Sus scrofa XP_020943481.1 ATP-dependent RNA helicase DDX1

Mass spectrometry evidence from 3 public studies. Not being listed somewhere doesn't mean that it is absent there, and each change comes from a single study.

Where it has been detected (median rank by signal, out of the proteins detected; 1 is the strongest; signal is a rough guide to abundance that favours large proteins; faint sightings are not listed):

- skeletal muscle; rank 590 of 1800 (2 studies, 580 to 590)
- muscle satellite cells; rank 790 of 2700 (1 study)
- heart; rank 720 of 1700 (1 study)
- skeletal muscle (thigh); rank 760 of 1700 (1 study)
- triceps brachii muscle; rank 570 of 950 (1 study)
- biceps femoris muscle; rank 560 of 910 (1 study)
- skeletal muscle (upper arm); rank 800 of 1600 (1 study)

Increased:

- DMD exon 52 deletion vs wild type, younger than 1 week — skeletal muscle of domestic pigs — 1.6x (n=4)